# Chlorocebus sabaeus A0A0D9SD24, Ribosomal_L18e/L15P domain-containing protein

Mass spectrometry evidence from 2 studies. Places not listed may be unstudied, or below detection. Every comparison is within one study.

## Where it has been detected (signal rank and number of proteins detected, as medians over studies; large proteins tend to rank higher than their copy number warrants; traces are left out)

Vero E6 cells (Chlorocebus sabaeus with Severe acute respiratory syndrome coronavirus 2) — rank 2200 of 6100 (1 study)
Vero E6 cells — rank 2400 of 6100 (1 study)
COS-7 cells — rank 5100 of 7900 (1 study)